## hcpC (Putative beta-lactamase HcpC), Helicobacter pylori

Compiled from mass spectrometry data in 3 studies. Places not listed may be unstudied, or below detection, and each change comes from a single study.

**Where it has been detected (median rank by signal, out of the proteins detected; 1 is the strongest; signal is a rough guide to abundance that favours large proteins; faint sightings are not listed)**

- cultured cells — rank 270 of 1100 (3 studies, 210 to 570)

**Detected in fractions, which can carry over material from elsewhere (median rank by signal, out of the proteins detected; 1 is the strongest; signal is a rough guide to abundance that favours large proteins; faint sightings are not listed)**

- cultured cells, shaving supernatant — rank 93 of 800 (1 study)

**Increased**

- trypsin shaving vs no trypsin, 30 min, PFA-fixed cells [shaving supernatant of live Helicobacter pylori strain J99 cells]: 2x (n=4)

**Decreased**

- trypsin shaving vs no trypsin, 20 min, unfixed cells [shaving supernatant of live Helicobacter pylori strain J99 cells]: 1.6x (n=4)